**Danio rerio bcat2 Branched-chain-amino-acid aminotransferase**

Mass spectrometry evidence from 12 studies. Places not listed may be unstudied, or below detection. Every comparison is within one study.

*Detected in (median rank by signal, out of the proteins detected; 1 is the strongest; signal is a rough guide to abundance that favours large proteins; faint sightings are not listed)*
ventricle | rank 140 of 5000 (1 study)
atrium | rank 210 of 5300 (1 study)
heart | rank 140 of 1200 (1 study)
heart atrium | rank 190 of 830 (1 study)
heart ventricle | rank 160 of 440 (1 study)
tectum and habenula | rank 250 of 720 (1 study)
eye | rank 640 of 2700 (1 study)
PAC2 cells | rank 1100 of 6400 (1 study)
larval trunk | rank 1000 of 5700 (1 study)
medulla oblongata | rank 350 of 580 (1 study)
sperm | rank 1000 of 4700 (1 study)
gastrointestinal tract | rank 670 of 1700 (1 study)
telencephalon | rank 470 of 700 (1 study)
embryo | rank 1600 of 2700 (2 studies, 520 to 2600)